== Neurospora crassa stk-10 non-specific serine/threonine protein kinase [V5IQP2] ==

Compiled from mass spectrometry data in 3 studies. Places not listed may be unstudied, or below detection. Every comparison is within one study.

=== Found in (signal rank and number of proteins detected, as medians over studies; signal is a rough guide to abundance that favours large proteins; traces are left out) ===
conidia — rank 980 of 3600 (1 study)
mycelium — rank 1100 of 3600 (1 study)
cultured cells — rank 1300 of 3200 (2 studies, 1100 to 1500)